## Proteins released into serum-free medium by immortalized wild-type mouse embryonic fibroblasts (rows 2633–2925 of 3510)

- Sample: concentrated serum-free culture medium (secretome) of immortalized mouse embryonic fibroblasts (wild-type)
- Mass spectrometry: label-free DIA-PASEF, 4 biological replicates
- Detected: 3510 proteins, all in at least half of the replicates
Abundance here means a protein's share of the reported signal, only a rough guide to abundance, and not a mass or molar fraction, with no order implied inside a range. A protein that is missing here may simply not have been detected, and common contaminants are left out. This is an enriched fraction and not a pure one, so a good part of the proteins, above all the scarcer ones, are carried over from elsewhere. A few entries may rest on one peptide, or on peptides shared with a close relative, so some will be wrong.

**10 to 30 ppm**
- Alanyl-tRNA editing protein Aarsd1 (Aarsd1)
- L-aminoadipate-semialdehyde dehydrogenase-phosphopantetheinyl transferase (Aasdhppt)
- BRISC complex subunit Abraxas 2 (Abraxas2)
- A disintegrin and metalloproteinase with thrombospondin motifs 7 (Adamts7)
- Gamma-adducin (Add3)
- Adhesion G protein-coupled receptor L2 (Adgrl2)
- Actin filament-associated protein 1 (Afap1)
- Aflatoxin B1 aldehyde reductase member 2 (Akr7a2)
- Delta-1-pyrroline-5-carboxylate synthase (Aldh18a1)
- RNA demethylase ALKBH5 (Alkbh5)
- Ankyrin-3 (Ank3)
- Ankyrin repeat domain-containing protein 17 (Ankrd17)
- ADP-ribosylation factor 6 (Arf6)
- ADP-ribosylation factor GTPase-activating protein 1 (Arfgap1)
- ADP-ribosylation factor GTPase-activating protein 2 (Arfgap2)
- Rho guanine nucleotide exchange factor 1 (Arhgef1)
- AT-rich interactive domain-containing protein 1A (Arid1a)
- PRA1 family protein 3 (ARL6IP5)
- Histone chaperone ASF1B (Asf1b)
- Set1/Ash2 histone methyltransferase complex subunit ASH2 (Ash2l)
- Aspartyl/asparaginyl beta-hydroxylase (ASPH)
- BRISC and BRCA1-A complex member 2 (BABAM2)
- BAG family molecular chaperone regulator 5 (Bag5)
- B-cell receptor-associated protein 31 (Bcap31)
- Pre-mRNA-splicing factor SPF27 (Bcas2)
- Branched-chain-amino-acid aminotransferase, mitochondrial (Bcat2)
- BRCA2 and CDKN1A-interacting protein (Bccip)
- BH3-interacting domain death agonist (Bid)
- 18S rRNA (guanine-N(7))-methyltransferase (BUD23)
- VWFA and cache domain-containing protein 1 (Cachd1)
- Calcium/calmodulin-dependent protein kinase type II subunit gamma (Camk2g)
- Caspase-7 (Casp7)
- Carbonyl reductase [NADPH] 1 (Cbr1)
- Coiled-coil and C2 domain-containing protein 1A (Cc2d1a)
- Coiled-coil and C2 domain-containing protein 1B (Cc2d1b)
- Cell cycle and apoptosis regulator protein 2 (Ccar2)
- Coiled-coil domain-containing protein 97 (Ccdc97)
- CD2 antigen cytoplasmic tail-binding protein 2 (Cd2bp2)
- Cell division cycle protein 16 homolog (Cdc16)
- Cadherin-13 (Cdh13)
- Cilia- and flagella-associated protein 36 (Cfap36)
- Cingulin-like protein 1 (Cgnl1)
- Putative glutathione-specific gamma-glutamylcyclotransferase 2 (Chac2)
- Chromatin assembly factor 1 subunit B (Chaf1b)
- Calcium homeostasis endoplasmic reticulum protein (Cherp)
- Charged multivesicular body protein 2a (Chmp2a)
- Chromatin accessibility complex protein 1 (Chrac1)
- CLIP-associating protein 1 (Clasp1)
- Chloride channel CLIC-like protein 1 (Clcc1)
- CCR4-NOT transcription complex subunit 2 (Cnot2)
- Protein canopy homolog 3 (Cnpy3)
- Cordon-bleu protein-like 1 (Cobll1)
- Collagen alpha-1(X) chain (Col10a1)
- COMM domain-containing protein 4 (Commd4)
- COMM domain-containing protein 6 (Commd6)
- COMM domain-containing protein 9 (Commd9)
- Cytokine receptor-like factor 2 (Crlf2)
- Casein kinase II subunit alpha (CSNK2A1)
- Cleavage stimulation factor subunit 3 (Cstf3)
- Cullin-7 (Cul7)
- NADH-cytochrome b5 reductase 3 (CYB5R3)
- Ubiquitin carboxyl-terminal hydrolase CYLD (Cyld)
- Cytohesin-3 (Cyth3/Cyth2/Cyth1)
- DDB1- and CUL4-associated factor 7 (Dcaf7)
- Deoxycytidine kinase (Dck)
- dCTP pyrophosphatase 1 (Dctpp1)
- Discoidin domain-containing receptor 2 (Ddr2)
- ATP-dependent RNA helicase DDX19A (Ddx19a)
- Death-inducer obliterator 1 (Dido1)
- H/ACA ribonucleoprotein complex subunit DKC1 (Dkc1)
- Dedicator of cytokinesis protein 1 (Dock1)
- Dedicator of cytokinesis protein 11 (Dock11)
- Dedicator of cytokinesis protein 7 (Dock7)
- Developmentally-regulated GTP-binding protein 2 (Drg2)
- Segment polarity protein dishevelled homolog DVL-2 (Dvl2)
- Eukaryotic translation elongation factor 1 epsilon-1 (Eef1e1)
- EF-hand calcium-binding domain-containing protein 14 (Efcab14)
- Elongation factor-like GTPase 1 (Efl1)
- Ephrin-B1 (Efnb1)
- EH domain-binding protein 1-like protein 1 (Ehbp1l1)
- Elongator complex protein 3 (Elp3)
- Elongator complex protein 4 (Elp4)
- Echinoderm microtubule-associated protein-like 2 (Eml2)
- Protein enabled homolog (Enah)
- Band 4.1-like protein 1 (Epb41l1)
- Exosome complex component 10 (Exosc10)
- Tissue factor (F3)
- Fas apoptotic inhibitory molecule 1 (Faim)
- Protein FAM171A2 (Fam171a2)
- Protein FAM98A (Fam98a)
- Phenylalanine--tRNA ligase alpha subunit (Farsa)
- Fibroblast growth factor 21 (Fgf21)
- Fibroblast growth factor receptor 2 (Fgfr2)
- Filamin A-interacting protein 1-like (Filip1l)
- Pre-mRNA 3'-end-processing factor FIP1 (Fip1l1)
- Formin-binding protein 1 (Fnbp1)
- pre-rRNA 2'-O-ribose RNA methyltransferase FTSJ3 (Ftsj3)
- Cyclin-G-associated kinase (Gak)
- UDP-glucose 4-epimerase (GALE)
- N-acetylgalactosamine kinase (Galk2)
- Transcriptional repressor p66 alpha (Gatad2a)
- 2-amino-3-ketobutyrate coenzyme A ligase, mitochondrial (Gcat)
- Gamma-glutamylcyclotransferase (Ggct)
- GRB10-interacting GYF protein 1 (Gigyf1)
- DNA replication complex GINS protein PSF1 (Gins1)
- Glutaminase kidney isoform, mitochondrial (Gls)
- Glycerol-3-phosphate dehydrogenase 1-like protein (Gpd1l)
- Glutathione S-transferase A4 (Gsta4)
- HEAT repeat-containing protein 5A (Heatr5a)
- E3 ubiquitin-protein ligase HECTD1 (Hectd1)
- Hyaluronidase-1 (Hyal1)
- Isocitrate dehydrogenase [NAD] subunit alpha, mitochondrial (Idh3a)
- Insulin-like growth factor 2 mRNA-binding protein 1 (Igf2bp1)
- NF-kappa-B essential modulator (Ikbkg)
- Scaffold protein ILK (Ilk)
- Importin-11 (Ipo11)
- Intersectin-1 (Itsn1)
- Bifunctional arginine demethylase and lysyl-hydroxylase JMJD6 (JMJD6)
- KN motif and ankyrin repeat domain-containing protein 2 (Kank2)
- Lysine-specific histone demethylase 1A (Kdm1a)
- Alpha-ketoglutarate dehydrogenase component 4 (Kgd4)
- Kinesin-like protein KIF1C (Kif1c/Kif1a/Kif1b)
- Kinesin-like protein KIF23 (Kif23)
- Small kinetochore-associated protein (Knstrn)
- Importin subunit alpha-5 (KPNA1)
- Ragulator complex protein LAMTOR3 (Lamtor3)
- LanC-like protein 2 (Lancl2)
- Galectin-8 (Lgals8)
- Endoplasmic reticulum junction formation protein lunapark (Lnpk)
- Leucine-rich PPR motif-containing protein, mitochondrial (Lrpprc)
- Leucine-rich repeat-containing protein 40 (Lrrc40)
- Protein LSM14 homolog A (Lsm14a)
- Protein LSM14 homolog B (Lsm14b)
- Leucine zipper protein 1 (Luzp1)
- Lymphocyte antigen 6C1 (Ly6c1/Ly6c2)
- Cell growth-regulating nucleolar protein (Lyar)
- Protein MAK16 homolog (Mak16)
- Mannosyl-oligosaccharide 1,2-alpha-mannosidase IB (Man1a2)
- Mitogen-activated protein kinase kinase kinase kinase 4 (Map4k4)
- MAPK-interacting and spindle-stabilizing protein-like (Mapk1ip1l)
- Muscleblind-like protein 1 (Mbnl1)
- Malignant T-cell-amplified sequence 1 (MCTS1)
- NAD-dependent malic enzyme, mitochondrial (Me2)
- Microfibrillar-associated protein 1A (Mfap1a/Mfap1b)
- Ubiquitin carboxyl-terminal hydrolase MINDY-3 (Mindy3)
- Corrinoid adenosyltransferase MMAB (Mmab)
- Stromelysin-2 (Mmp10)
- Mortality factor 4-like protein 1 (Morf4l1)
- M-phase phosphoprotein 9 (Mphosph9)
- Double-strand break repair protein MRE11 (Mre11)
- MORF4 family-associated protein 1 (Mrfap1)
- Mas-related G-protein coupled receptor member F (Mrgprf)
- Ribosome-recycling factor, mitochondrial (Mrrf)
- Mevalonate kinase (Mvk)
- Myosin-14 (Myh14)
- Unconventional myosin-IXb (Myo9b)
- H/ACA ribonucleoprotein complex non-core subunit NAF1 (Naf1)
- ATP-dependent (S)-NAD(P)H-hydrate dehydratase (Naxd)
- Condensin complex subunit 2 (Ncaph)
- Nuclear cap-binding protein subunit 2 (Ncbp2)
- SH2/SH3 adapter protein Nck1 (Nck1)
- Nuclear receptor coactivator 6 (Ncoa6)
- NADH dehydrogenase [ubiquinone] flavoprotein 2, mitochondrial (Ndufv2)
- Nuclear factor 1 C-type (Nfic)
- Deaminated glutathione amidase (Nit1)
- Nicotinamide N-methyltransferase (Nnmt)
- Nucleolar protein 16 (Nop16)
- Neuronal pentraxin receptor (Nptxr)
- Vesicle-fusing ATPase (Nsf)
- Tudor-interacting repair regulator protein (Nudt16l1)
- FMR1-interacting protein NUFIP2 (Nufip2)
- Occludin/ELL domain-containing protein 1 (Ocel1)
- tRNA N6-adenosine threonylcarbamoyltransferase (Osgep)
- Esterase OVCA2 (Ovca2)
- Phosphofurin acidic cluster sorting protein 1 (Pacs1)
- Polyadenylate-binding protein-interacting protein 2B (Paip2b)
- p21-activated protein kinase-interacting protein 1 (Pak1ip1)
- Protocadherin-19 (Pcdh19)
- Pyruvate dehydrogenase E1 component subunit alpha, somatic form, mitochondrial (Pdha1)
- Protein pelota homolog (Pelo)
- Peptidyl-prolyl cis-trans isomerase NIMA-interacting 1 (PIN1)
- PITH domain-containing protein 1 (Pithd1)
- Cytosolic phospholipase A2 (Pla2g4a)
- Mitochondrial cardiolipin hydrolase (Pld6)
- Pleckstrin homology domain-containing family O member 2 (Plekho2)
- Serine/threonine-protein kinase PLK1 (Plk1)
- Pleiotropic regulator 1 (Plrg1)
- Protein phosphatase 1 regulatory subunit 12C (Ppp1r12c)
- Nuclear inhibitor of protein phosphatase 1 (PPP1R8)
- Neurabin-2 (Ppp1r9b)
- DNA primase small subunit (Prim1)
- Protein kinase C iota type (Prkci)
- Prolactin-2C2 (Prl2c2)
- Protein arginine N-methyltransferase 3 (Prmt3)
- Pre-mRNA-splicing factor 38A (PRPF38A)
- Pre-mRNA-splicing factor 38B (Prpf38b)
- U4/U6 small nuclear ribonucleoprotein Prp4 (PRPF4)
- Ribose-phosphate pyrophosphokinase 2 (Prps2)
- Paired mesoderm homeobox protein 1 (Prrx1)
- PSME3-interacting protein (Psme3ip1)
- Proteasome assembly chaperone 3 (Psmg3)
- Proteasome assembly chaperone 4 (Psmg4)
- Phosphatidylinositol 3,4,5-trisphosphate 3-phosphatase and dual-specificity protein phosphatase PTEN (Pten)
- Tyrosine-protein phosphatase non-receptor type 1 (Ptpn1)
- Receptor-type tyrosine-protein phosphatase alpha (Ptpra)
- 6-pyruvoyl tetrahydrobiopterin synthase (Pts)
- Ras-related protein Rab-18 (Rab18)
- Ras-related protein Rab-21 (Rab21)
- Rab GTPase-activating protein 1 (Rabgap1)
- Rab-like protein 6 (Rabl6)
- Double-strand-break repair protein rad21 homolog (Rad21)
- Ras-related protein Ral-B (Ralb)
- RNA-binding protein 10 (Rbm10)
- Splicing factor 45 (Rbm17)
- RalBP1-associated Eps domain-containing protein 1 (Reps1)
- Transforming protein RhoA (RHOA)
- E3 ubiquitin-protein ligase RNF181 (Rnf181)
- Dolichyl-diphosphooligosaccharide--protein glycosyltransferase subunit 2 (Rpn2)
- U3 small nucleolar RNA-interacting protein 2 (Rrp9)
- RNA 3'-terminal phosphate cyclase (RtcA)
- Scavenger receptor class F member 2 (Scarf2)
- Succinate dehydrogenase assembly factor 2, mitochondrial (SDHAF2)
- Vesicle-trafficking protein SEC22b (Sec22b)
- Septin-6 (Septin6)
- Serine hydrolase-like protein (Serhl)
- Serine protease inhibitor A3N (Serpina3n)
- Endophilin-B1 (Sh3glb1)
- Superkiller complex protein 2 (Skic2)
- Superkiller complex protein 3 (Skic3)
- SLAIN motif-containing protein 2 (Slain2)
- Equilibrative nucleoside transporter 1 (Slc29a1)
- Zinc transporter ZIP10 (Slc39a10)
- High affinity cationic amino acid transporter 1 (Slc7a1)
- SAFB-like transcription modulator (Sltm)
- SWI/SNF complex subunit SMARCC1 (Smarcc1)
- SWI/SNF-related matrix-associated actin-dependent regulator of chromatin subfamily E member 1 (Smarce1)
- Structural maintenance of chromosomes protein 6 (Smc6)
- Survival of motor neuron-related-splicing factor 30 (Smndc1)
- U1 small nuclear ribonucleoprotein C (SNRPC)
- Spastin (Spast)
- Signal recognition particle subunit SRP68 (Srp68)
- Signal recognition particle receptor subunit alpha (SRPRA)
- Serine/arginine-rich splicing factor 4 (Srsf4)
- STING ER exit protein (Steep1)
- Stomatin (Stom)
- Transcription elongation factor SPT6 (Supt6h)
- Surfeit locus protein 2 (Surf2)
- SUZ RNA-binding domain-containing (SZRD1)
- Serine/threonine-protein kinase TAO1 (Taok1)
- TAR DNA-binding protein 43 (Tardbp)
- Deoxyribonuclease TATDN1 (Tatdn1)
- TBC1 domain family member 15 (Tbc1d15)
- Transforming growth factor beta-2 proprotein (Tgfb2)
- THO complex subunit 3 (THOC3)
- Mitochondrial import inner membrane translocase subunit Tim9 (TIMM9)
- Transmembrane 4 L6 family member 1 (Tm4sf1)
- Tensin-2 (Tns2)
- Tensin-3 (Tns3)
- DNA topoisomerase 2-beta (Top2b)
- Targeting protein for Xklp2 (Tpx2)
- Trafficking protein particle complex subunit 2-like protein (TRAPPC2L)
- tRNA-splicing endonuclease subunit Sen15 (Tsen15)
- Tubulin gamma-1 chain (Tubg1/Tubg2)
- tRNA wybutosine-synthesizing protein 5 (Tyw5)
- (E3-independent) E2 ubiquitin-conjugating enzyme UBE2O (Ube2o)
- Ubiquitin conjugation factor E4 B (Ube4b)
- Ubiquilin-2 (Ubqln2)
- Putative E3 ubiquitin-protein ligase UBR7 (Ubr7)
- E3 ubiquitin-protein ligase UHRF1 (UHRF1)
- Uridine 5'-monophosphate synthase (Umps)
- Protein unc-45 homolog A (Unc45a)
- Cytochrome b-c1 complex subunit 6, mitochondrial (Uqcrh)
- Ubiquitin-related modifier 1 (Urm1)
- Uroporphyrinogen decarboxylase (Urod)
- Ubiquitin carboxyl-terminal hydrolase 8 (Usp8)
- Something about silencing protein 10 (Utp3)
- Protein UXT (Uxt)
- Vesicle-associated membrane protein-associated protein B (Vapb)
- Vacuolar protein sorting-associated protein 16 homolog (VPS16)
- VPS35 endosomal protein-sorting factor-like (Vps35l)
- Vacuolar protein sorting-associated protein 4B (Vps4b)
- WASH complex subunit 1 (WASHC1)
- WASH complex subunit 4 (Washc4)
- WD repeat and FYVE domain-containing protein 1 (Wdfy1)
- Ribosome biogenesis protein WDR12 (Wdr12)
- WD repeat-containing protein 13 (Wdr13)
- WD repeat-containing protein 43 (Wdr43)
- WD repeat-containing protein 91 (Wdr91)
- WD repeat domain phosphoinositide-interacting protein 1 (Wipi1)
- YLP motif-containing protein 1 (Ylpm1)
- Threonylcarbamoyl-AMP synthase (Yrdc)
- Zinc finger C2HC domain-containing protein 1A (Zc2hc1a)
- Zinc finger CCCH domain-containing protein 15 (Zc3h15)